Aedes aegypti 5573863 Lysosome-associated membrane glycoprotein 5

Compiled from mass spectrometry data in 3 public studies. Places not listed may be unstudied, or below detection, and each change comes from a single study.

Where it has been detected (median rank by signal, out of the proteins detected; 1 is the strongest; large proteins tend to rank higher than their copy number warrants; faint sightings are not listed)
Aag-2 cells | no. 140 of 1400 (1 study)
Aag-2 cells (Aedes aegypti with Chikungunya virus) | no. 150 of 1300 (1 study)
midgut | no. 740 of 2900 (1 study)
embryo (Aedes aegypti with Wolbachia pipientis) | no. 680 of 1000 (1 study)
testis (Aedes aegypti with Wolbachia pipientis) | no. 1300 of 2400 (1 study)